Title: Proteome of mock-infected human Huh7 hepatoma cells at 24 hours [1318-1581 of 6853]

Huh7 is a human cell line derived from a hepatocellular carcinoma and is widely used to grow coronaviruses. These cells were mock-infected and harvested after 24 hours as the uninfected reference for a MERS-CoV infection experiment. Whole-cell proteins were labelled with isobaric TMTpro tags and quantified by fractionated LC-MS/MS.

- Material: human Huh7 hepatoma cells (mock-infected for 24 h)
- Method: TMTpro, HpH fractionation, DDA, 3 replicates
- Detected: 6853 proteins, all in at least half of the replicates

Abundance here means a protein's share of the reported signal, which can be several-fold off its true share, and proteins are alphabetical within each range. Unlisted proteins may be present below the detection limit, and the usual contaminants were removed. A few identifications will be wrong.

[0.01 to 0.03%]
- ACBD5 [Q5T8D3]
- ACOT9 [Q9Y305]
- ACTR1A [P61163]
- ACY1 [Q03154]
- ADSL [P30566]
- ADSS2 [P30520]
- AGMAT [Q9BSE5]
- ALCAM [Q13740]
- AMPD2 [Q01433]
- ARFGEF2 [Q9Y6D5]
- ARG1 [P05089]
- ARID2 [Q68CP9]
- ARPC3 [O15145]
- ASCC3 [Q8N3C0]
- ASGR1 [P07306]
- ASNS [P08243]
- ATAD2 [Q6PL18]
- ATP1B3 [P54709]
- ATP5IF1 [Q9UII2]
- ATP6V1C1 [P21283]
- ATP7B [P35670]
- BAG2 [O95816]
- BIN1 [O00499]
- BLVRA [P53004]
- BPHL [Q86WA6]
- BTF3 [P20290]
- BZW2 [Q9Y6E2]
- CAB39 [Q9Y376]
- CAPG [P40121]
- CARS1 [P49589]
- CBS [P0DN79]
- CCDC6 [Q16204]
- CCDC86 [Q9H6F5]
- CD2AP [Q9Y5K6]
- CD46 [P15529]
- CDK5RAP3 [Q96JB5]
- CETN2 [P41208]
- CIAPIN1 [Q6FI81]
- CLASP1 [Q7Z460]
- CLASP2 [O75122]
- CLTA [P09496]
- CNDP2 [Q96KP4]
- CNPY3 [Q9BT09]
- COG2 [Q14746]
- COPE [O14579]
- COX5B [P10606]
- CTPS1 [P17812]
- CUL3 [Q13618]
- CUL4A [Q13619]
- DDT [P30046]
- DDX24 [Q9GZR7]
- DDX41 [Q9UJV9]
- DDX47 [Q9H0S4]
- DDX50 [Q9BQ39]
- DDX52 [Q9Y2R4]
- DHX38 [Q92620]
- DNAJC1 [Q96KC8]
- DNTTIP2 [Q5QJE6]
- DPM1 [O60762]
- DRG1 [Q9Y295]
- EDC4 [Q6P2E9]
- EEF1E1 [O43324]
- EGFR [P00533]
- EHD4 [Q9H223]
- EIF2B3 [Q9NR50]
- EIF4G3 [O43432]
- ELAC2 [Q9BQ52]
- ELMOD2 [Q8IZ81]
- ENPP1 [P22413]
- EPB41 [P11171]
- EPHA2 [P29317]
- ESYT2 [A0FGR8]
- FAF2 [Q96CS3]
- FAM151A [Q8WW52]
- FIP1L1 [Q6UN15]
- GCC2 [Q8IWJ2]
- GGH [Q92820]
- GGT1 [P19440]
- GLB1 [P16278]
- GLOD4 [Q9HC38]
- GLYR1 [Q49A26]
- GOLGA5 [Q8TBA6]
- GPATCH4 [Q5T3I0]
- GPT2 [Q8TD30]
- GRSF1 [Q12849]
- HACL1 [Q9UJ83]
- HBS1L [Q9Y450]
- HDHD5 [Q9BXW7]
- HEXA [P06865]
- HIBCH [Q6NVY1]
- HNRNPF [P52597]
- HSPA2 [P54652]
- HSPA4L [O95757]
- HTATSF1 [O43719]
- IREB2 [P48200]
- ITGA1 [P56199]
- KLC1 [Q07866]
- KPNA6 [O60684]
- L1RE1 [Q9UN81]
- LAMP1 [P11279]
- LARP7 [Q4G0J3]
- LRBA [P50851]
- LRRC40 [Q9H9A6]
- LRRFIP1 [Q32MZ4]
- LSM6 [P62312]
- LUC7L2 [Q9Y383]
- LUZP1 [Q86V48]
- LYPLA2 [O95372]
- MAGED2 [Q9UNF1]
- MAGOH [P61326]
- MAIP1 [Q8WWC4]
- MAP1A [P78559]
- MAVS [Q7Z434]
- ME1 [P48163]
- MGST1 [P10620]
- MIA2 [Q96PC5]
- MORC2 [Q9Y6X9]
- MRPL15 [Q9P015]
- MRPS15 [P82914]
- MRPS23 [Q9Y3D9]
- MRPS7 [Q9Y2R9]
- MRPS9 [P82933]
- MSMO1 [Q15800]
- MTA1 [Q13330]
- MVD [P53602]
- MYCBP2 [O75592]
- MYL6 [P60660]
- MYO1D [O94832]
- NAA25 [Q14CX7]
- NAP1L1 [P55209]
- NAPG [Q99747]
- NCAPG [Q9BPX3]
- NCOA5 [Q9HCD5]
- NCOR1 [O75376]
- NDC1 [Q9BTX1]
- NDUFA9 [Q16795]
- NDUFS2 [O75306]
- NDUFS3 [O75489]
- NIFK [Q9BYG3]
- NIT2 [Q9NQR4]
- NOC4L [Q9BVI4]
- NOL6 [Q9H6R4]
- NPC1 [O15118]
- NT5C3A [Q9H0P0]
- NUBPL [Q8TB37]
- NUCB1 [Q02818]
- NUP188 [Q5SRE5]
- NUP62 [P37198]
- OSBPL8 [Q9BZF1]
- OTUB1 [Q96FW1]
- PAPOLA [P51003]
- PAPSS1 [O43252]
- PCBD1 [P61457]
- PCCA [P05165]
- PDCD5 [O14737]
- PDHX [O00330]
- PFAS [O15067]
- PGM3 [O95394]
- PHYH [O14832]
- PI4K2A [Q9BTU6]
- PKP2 [Q99959]
- PLAA [Q9Y263]
- PLD1 [Q13393]
- PNP [P00491]
- POLA1 [P09884]
- POLDIP2 [Q9Y2S7]
- POLR1E [Q9GZS1]
- PON2 [Q15165]
- PPAN [Q9NQ55]
- PPAT [Q06203]
- PPIH [O43447]
- PPIL1 [Q9Y3C6]
- PPP1R10 [Q96QC0]
- PPP4R1 [Q8TF05]
- PPP6R2 [O75170]
- PPP6R3 [Q5H9R7]
- PRPF3 [O43395]
- PRPF31 [Q8WWY3]
- PRXL2A [Q9BRX8]
- PSMB2 [P49721]
- PTBP2 [Q9UKA9]
- PUM3 [Q15397]
- QDPR [P09417]
- RAB13 [P51153]
- RAB2A [P61019]
- RAB3GAP1 [Q15042]
- RAB3GAP2 [Q9H2M9]
- RAB5C [P51148]
- RAB8B [Q92930]
- RAD21 [O60216]
- RALA [P11233]
- RBBP4 [Q09028]
- RBBP7 [Q16576]
- RBM27 [Q9P2N5]
- RCN1 [Q15293]
- RFC2 [P35250]
- RFC4 [P35249]
- RNF20 [Q5VTR2]
- RO60 [P10155]
- ROCK2 [O75116]
- RPL22 [P35268]
- RPRD1B [Q9NQG5]
- RPS12 [P25398]
- RPS20 [P60866]
- RRS1 [Q15050]
- RTRAF [Q9Y224]
- SARS2 [Q9NP81]
- SDAD1 [Q9NVU7]
- SEC13 [P55735]
- SEPTIN11 [Q9NVA2]
- SERPINE1 [P05121]
- SF1 [Q15637]
- SH3GL1 [Q99961]
- SKIC3 [Q6PGP7]
- SLC12A2 [P55011]
- SLC25A11 [Q02978]
- SLTM [Q9NWH9]
- SMS [P52788]
- SNRPB [P14678]
- SNRPG [P62308]
- SNX1 [Q13596]
- SPTLC1 [O15269]
- STAG2 [Q8N3U4]
- STAT3 [P40763]
- STIM1 [Q13586]
- STRN3 [Q13033]
- STX5 [Q13190]
- SUN1 [O94901]
- TARS2 [Q9BW92]
- TES [Q9UGI8]
- TEX10 [Q9NXF1]
- TFG [Q92734]
- TFIP11 [Q9UBB9]
- THOC5 [Q13769]
- TMED7 [Q9Y3B3]
- TMT1B [Q6UX53]
- TNPO1 [Q92973]
- TNPO3 [Q9Y5L0]
- TOR1AIP1 [Q5JTV8]
- TPD52L2 [O43399]
- TRIM25 [Q14258]
- TRIP10 [Q15642]
- TSN [Q15631]
- TSR1 [Q2NL82]
- TTC1 [Q99614]
- TXNDC12 [O95881]
- TXNL1 [O43396]
- UBE2N [P61088]
- UBE2O [Q9C0C9]
- UFD1 [Q92890]
- UQCRB [P14927]
- UQCRFS1 [P47985]
- UTP15 [Q8TED0]
- UTP4 [Q969X6]
- VAMP8 [Q9BV40]
- WDR12 [Q9GZL7]
- WDR43 [Q15061]
- WDR5 [P61964]
- XPNPEP1 [Q9NQW7]
- YARS2 [Q9Y2Z4]
- YKT6 [O15498]
- YWHAB [P31946]
- ZC3H11A [O75152]
- ZC3H14 [Q6PJT7]